**BT_2479 (Iron-regulated protein A), Bacteroides thetaiotaomicron [Q8A4W8]**

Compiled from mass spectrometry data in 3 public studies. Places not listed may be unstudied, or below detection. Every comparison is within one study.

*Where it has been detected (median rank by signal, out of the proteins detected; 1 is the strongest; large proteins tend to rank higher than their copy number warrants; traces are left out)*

- cultured cells  rank 760 of 1900 (2 studies, 510 to 1000)
- cultured cells (Bacteroides thetaiotaomicron with Agathobacter rectalis)  rank 890 of 2000 (1 study)

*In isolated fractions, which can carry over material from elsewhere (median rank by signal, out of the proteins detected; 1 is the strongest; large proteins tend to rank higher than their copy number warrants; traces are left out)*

- cultured cells, membranes  rank 330 of 3200 (1 study)

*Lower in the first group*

- Bacteroides thetaiotaomicron VPI-5482 cultures in minimal medium; mucin vs glucose as sole carbon source: quantified only in Glucose (n=3)
- Bacteroides thetaiotaomicron VPI-5482 cultures in minimal medium; soy protein vs glucose as sole carbon source: quantified only in Glucose (n=3)